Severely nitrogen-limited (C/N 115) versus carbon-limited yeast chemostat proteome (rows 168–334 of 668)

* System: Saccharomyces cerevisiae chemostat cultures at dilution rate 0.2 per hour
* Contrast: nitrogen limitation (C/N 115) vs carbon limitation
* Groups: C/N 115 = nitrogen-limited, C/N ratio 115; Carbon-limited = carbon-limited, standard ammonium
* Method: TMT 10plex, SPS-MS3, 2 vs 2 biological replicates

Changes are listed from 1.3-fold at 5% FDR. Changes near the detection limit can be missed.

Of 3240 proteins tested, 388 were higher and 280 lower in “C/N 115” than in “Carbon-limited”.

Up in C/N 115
gene	name	factor
EIS1	Eisosome protein 1	3.7x
PAN5	2-dehydropantoate 2-reductase	3.7x
HTB1	Histone H2B.1	3.7x
VMA1	V-type proton ATPase catalytic subunit A	3.7x
OSH6	Oxysterol-binding protein homolog 6	3.7x
PRE4	Proteasome subunit beta type-7	3.7x
RPS20	Small ribosomal subunit protein uS10	3.7x
YPT7	Ypt/Rab-type GTPase YPT7	3.6x
NTF2	Nuclear transport factor 2	3.6x
YKT6	Synaptobrevin homolog YKT6	3.6x
PGA3	Plasma membrane-associated coenzyme Q6 reductase PGA3	3.6x
TWF1	Twinfilin-1	3.6x
NCE103	Carbonic anhydrase	3.6x
RPE1	Ribulose-phosphate 3-epimerase	3.6x
YRB2	Ran-specific GTPase-activating protein 2	3.5x
YHR127W	Uncharacterized protein YHR127W	3.5x
RHO2	GTP-binding protein RHO2	3.5x
SPT23	Protein SPT23	3.5x
TSA1	Peroxiredoxin TSA1	3.5x
YCP4	Flavoprotein-like protein YCP4	3.5x
RUB1	NEDD8-like protein RUB1	3.5x
VMA6	V-type proton ATPase subunit d	3.5x
AVT4	Vacuolar amino acid transporter 4	3.5x
RSR1	Ras-related protein RSR1	3.4x
PPN1	Endopolyphosphatase	3.3x
PIS1	CDP-diacylglycerol--inositol 3-phosphatidyltransferase	3.3x
SER3	D-3-phosphoglycerate dehydrogenase 1	3.3x
GSP2	GTP-binding nuclear protein GSP2/CNR2	3.3x
PUT2	Delta-1-pyrroline-5-carboxylate dehydrogenase, mitochondrial	3.3x
GNA1	Glucosamine 6-phosphate N-acetyltransferase	3.3x
FBA1	Fructose-bisphosphate aldolase	3.2x
MXR1	Peptide methionine sulfoxide reductase	3.2x
VRG4	GDP-mannose transporter 1	3.2x
CRP1	Cruciform DNA-recognizing protein 1	3.2x
HSP42	Heat shock protein 42	3.2x
YEH1	Sterol esterase 1	3.2x
SVL3	Styryl dye vacuolar localization protein 3	3.2x
RPC34	DNA-directed RNA polymerase III subunit RPC6	3.2x
MEC3	DNA damage checkpoint control protein MEC3	3.2x
PHD1	Putative transcription factor PHD1	3.2x
SOL3	6-phosphogluconolactonase 3	3.2x
EXG1	Glucan 1,3-beta-glucosidase I/II	3.2x
PHM7	Phosphate metabolism protein 7	3.2x
RPN11	Ubiquitin carboxyl-terminal hydrolase RPN11	3.1x
RMD5	E3 ubiquitin-protein ligase RMD5	3.1x
GLN1	Glutamine synthetase	3.1x
RAD53	Serine/threonine-protein kinase RAD53	3.1x
EDC3	Enhancer of mRNA-decapping protein 3	3.1x
BUD6	Bud site selection protein 6	3.1x
RPL24B	Large ribosomal subunit protein eL24B	3.1x
PRE5	Proteasome subunit alpha type-6	3.1x
PKC1	Protein kinase C-like 1	3.1x
RPL1B	Large ribosomal subunit protein uL1B	3.1x
GRX8	Glutaredoxin-8	3x
NGK1	N-acetylglucosamine kinase	3x
OSH7	Oxysterol-binding protein homolog 7	3x
AVT1	Vacuolar amino acid transporter 1	3x
ARF1	ADP-ribosylation factor 1	3x
BER1	SRR1-like protein BER1	3x
ELP4	Elongator complex protein 4	3x
RPC40	DNA-directed RNA polymerases I and III subunit RPAC1	3x
DYN2	Dynein light chain 1, cytoplasmic	3x
HHO1	Histone H1	3x
YPR148C	Uncharacterized protein YPR148C	3x
PBP1	PAB1-binding protein 1	3x
SNF7	Vacuolar-sorting protein SNF7	3x
RPS9B	Small ribosomal subunit protein uS4B	2.9x
RNR2	Ribonucleoside-diphosphate reductase small chain 1	2.9x
SEH1	Nucleoporin SEH1	2.9x
SSH4	Protein SSH4	2.9x
BUD32	EKC/KEOPS complex subunit BUD32	2.9x
ARC1	tRNA-aminoacylation cofactor ARC1	2.9x
PEP12	Syntaxin PEP12	2.9x
ERG20	Farnesyl pyrophosphate synthase	2.9x
TOM5	Mitochondrial import receptor subunit TOM5	2.9x
TUB3	Tubulin alpha-3 chain	2.9x
YBL055C	Deoxyribonuclease Tat-D	2.9x
OST1	Dolichyl-diphosphooligosaccharide--protein glycosyltransferase subunit 1	2.9x
YLR001C	FAS1 domain-containing protein YLR001C	2.9x
SST2	Protein SST2	2.9x
ALD2	Aldehyde dehydrogenase [NAD(P)+] 1	2.9x
YPR089W	Dilute domain-containing protein YPR089W	2.8x
VID30	GID complex subunit 1	2.8x

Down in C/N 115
gene	protein	factor
SNZ3	Probable pyridoxal 5'-phosphate synthase subunit SNZ3	3.1x
NAF1	H/ACA ribonucleoprotein complex non-core subunit NAF1	3.1x
RPO41	DNA-directed RNA polymerase, mitochondrial	3.1x
PET127	Putative mitochondrial translation system component PET127	3x
NAM9	Small ribosomal subunit protein uS4m	3x
PCK1	Phosphoenolpyruvate carboxykinase (ATP)	3x
MRPS17	Small ribosomal subunit protein uS17m	3x
INA22	Inner membrane assembly complex subunit 22	3x
YNL194C	Uncharacterized plasma membrane protein YNL194C	3x
HMT1	Protein arginine N-methyltransferase 1	2.9x
ADR1	Regulatory protein ADR1	2.9x
MDM38	Mitochondrial distribution and morphology protein 38	2.9x
ENP1	Essential nuclear protein 1	2.9x
IBA57	Iron-sulfur cluster assembly factor IBA57, mitochondrial	2.9x
AIM39	Altered inheritance of mitochondria protein 39, mitochondrial	2.9x
MRPL22	Large ribosomal subunit protein uL22m	2.8x
PCS60	Oxalate--CoA ligase	2.8x
YNK1	Nucleoside diphosphate kinase	2.8x
PET309	Mitochondrial COX1 translation regulator PET309	2.8x
YNR040W	Uncharacterized protein YNR040W	2.8x
PEX11	Peroxisomal membrane protein PMP27	2.8x
HMX1	Heme-binding protein HMX1	2.7x
IMG1	Large ribosomal subunit protein bL19m	2.7x
RSM7	Small ribosomal subunit protein uS7m	2.7x
MTO1	Mitochondrial translation optimization protein 1	2.7x
GLO2	Hydroxyacylglutathione hydrolase, cytoplasmic isozyme	2.7x
MSH1	DNA mismatch repair protein MSH1, mitochondrial	2.6x
MSR1	Arginine--tRNA ligase, mitochondrial	2.6x
TRM13	tRNA:m(4)X modification enzyme TRM13	2.6x
FUI1	Uridine permease	2.6x
MRP21	Small ribosomal subunit protein bS21m	2.6x
LEU2	3-isopropylmalate dehydrogenase	2.6x
SAH1	Adenosylhomocysteinase	2.6x
SMF1	Manganese transporter SMF1	2.6x
URA7	CTP synthase 1	2.6x
MIC26	MICOS subunit MIC26	2.6x
MRPL19	Large ribosomal subunit protein uL11m	2.5x
BI4	Intron-encoded RNA maturase bI4	2.5x
MAK16	Protein MAK16	2.5x
URB2	Nucleolar pre-ribosomal-associated protein 2	2.5x
NSR1	Nuclear localization sequence-binding protein	2.5x
RMT2	Protein arginine N-methyltransferase 2	2.5x
BUR6	Negative cofactor 2 complex subunit alpha	2.5x
PXA2	Peroxisomal long-chain fatty acid import protein 1	2.5x
SSU1	Sulfite efflux pump SSU1	2.5x
SLF1	Protein SLF1	2.5x
PNT1	Pentamidine resistance factor, mitochondrial	2.5x
PSK2	Serine/threonine-protein kinase PSK2	2.5x
CPR6	Peptidyl-prolyl cis-trans isomerase CPR6	2.5x
FMP25	Protein FMP25, mitochondrial	2.4x
SHY1	Cytochrome oxidase assembly protein SHY1	2.4x
CMC2	COX assembly mitochondrial protein 2	2.4x
ADO1	Adenosine kinase	2.4x
HEM13	Oxygen-dependent coproporphyrinogen-III oxidase	2.4x
MRP51	Small ribosomal subunit protein bS1m	2.4x
EMI2	Putative glucokinase-2	2.4x
ARG3	Ornithine carbamoyltransferase	2.4x
MRPL6	Large ribosomal subunit protein uL6m	2.3x
CIT1	Citrate synthase, mitochondrial	2.3x
FMC1	ATP synthase assembly factor FMC1, mitochondrial	2.3x
TDA3	Putative oxidoreductase TDA3	2.3x
YML079W	Uncharacterized protein YML079W	2.3x
AGP2	General amino acid permease AGP2	2.3x
RRP8	25S rRNA (adenine(645)-N(1))-methyltransferase	2.3x
ERP6	Protein ERP6	2.3x
TRZ1	Ribonuclease Z	2.3x
LPD1	Dihydrolipoyl dehydrogenase, mitochondrial	2.3x
ODC1	Mitochondrial 2-oxodicarboxylate carrier 1	2.3x
RPL18A	Large ribosomal subunit protein eL18A	2.3x
YMR310C	Putative methyltransferase YMR310C	2.3x
SEC20	Protein transport protein SEC20	2.3x
HIP1	Histidine permease	2.2x
UTP13	U3 small nucleolar RNA-associated protein 13	2.2x
YLR297W	Uncharacterized vacuolar protein YLR297W	2.2x
GDH3	NADP-specific glutamate dehydrogenase 2	2.2x
CRC1	Mitochondrial carnitine carrier	2.2x
PSY4	Serine/threonine-protein phosphatase 4 regulatory subunit 2	2.2x
ISM1	Isoleucine--tRNA ligase, mitochondrial	2.2x
RCL1	rRNA processing protein RCL1	2.2x
MRP13	Small ribosomal subunit protein mS27	2.2x
VPS9	Vacuolar protein sorting-associated protein 9	2.2x
RPP0	Large ribosomal subunit protein uL10	2.2x
MSE1	Glutamate--tRNA ligase, mitochondrial	2.2x
SCO2	Protein SCO2, mitochondrial	2.2x